**RPL11A, Large ribosomal subunit protein uL5z in Arabidopsis thaliana**

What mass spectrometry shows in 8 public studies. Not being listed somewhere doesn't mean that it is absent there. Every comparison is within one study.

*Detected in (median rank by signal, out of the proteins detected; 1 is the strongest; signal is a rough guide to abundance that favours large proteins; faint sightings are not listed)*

  seedling (Arabidopsis thaliana with Actinacidiphila bryophytorum)  #200 of 2400 (1 study)
  seed  #170 of 1400 (1 study)
  seedling (Arabidopsis thaliana with Actinacidiphila cocklensis)  #240 of 2400 (1 study)
  leaf epidermis (Arabidopsis thaliana with Fusarium graminearum)  #660 of 3600 (1 study)
  leaf epidermis  #700 of 3700 (1 study)

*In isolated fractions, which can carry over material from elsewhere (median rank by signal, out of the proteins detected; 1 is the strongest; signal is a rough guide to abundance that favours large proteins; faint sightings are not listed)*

  shoot, thylakoids  #490 of 2600 (1 study)
  cotyledon, soluble fraction  #540 of 1800 (1 study)

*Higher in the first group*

  roots of Arabidopsis thaliana seedlings | G. diazotrophicus PAL5 volatiles (21 days) vs no volatiles | 4.1x (n=3)

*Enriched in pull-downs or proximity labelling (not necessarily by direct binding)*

  anti-HA immunoprecipitates from Arabidopsis thaliana seedlings | 3HA-FBW2 pull-down in ago1-27 mutant vs Col-0 control | 6.4x (n=4)
  streptavidin pull-downs of biotinylated proteins from Arabidopsis thaliana seedlings | Turbo-FMT pull-down vs Turbo-YFP pull-down | 2.9x (n=3)